## Proteins captured by a cysteine-reactive pyridoxal probe P1 (10 µM) in living Enterococcus faecalis V583

Pyridoxal kinases phosphorylate pyridoxal to form pyridoxal phosphate. In several bacterial enzymes a lid cysteine forms a hemithioacetal with the substrate aldehyde. This probe replaces the aldehyde with an electrophilic trap and carries an alkyne handle at one position of the pyridoxal ring. Treated and DMSO-only E. faecalis cells were lysed, clicked to biotin-azide and enriched on avidin beads.

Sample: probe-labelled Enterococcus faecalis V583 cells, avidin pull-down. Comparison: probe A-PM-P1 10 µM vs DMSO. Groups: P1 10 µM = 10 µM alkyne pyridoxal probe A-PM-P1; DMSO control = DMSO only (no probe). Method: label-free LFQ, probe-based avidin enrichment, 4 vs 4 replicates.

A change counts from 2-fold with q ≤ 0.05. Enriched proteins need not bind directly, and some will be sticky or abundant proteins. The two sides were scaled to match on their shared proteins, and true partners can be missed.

Of 646 proteins compared, 7 were enriched.

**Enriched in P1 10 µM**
gene,protein name,fold change
EF_0202,pyridoxal kinase,8.4x
EF_0680,Penicillin-binding protein 2A,2.3x

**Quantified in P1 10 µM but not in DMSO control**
gene name,description,replicates detected
ssb-5,Single-stranded DNA-binding protein,4/4
EF_2238,"Sugar-binding transcriptional regulator, LacI family",4/4
EF_1672,"Permease protein, putative",4/4
acpS,Holo-[acyl-carrier-protein] synthase,4/4
mltG,Endolytic murein transglycosylase,4/4

The values show enrichment over a no-probe pull-down. The E. faecalis pyridoxal kinase EF_0202 is the most strongly enriched protein, and few other proteins pass the threshold at this dose.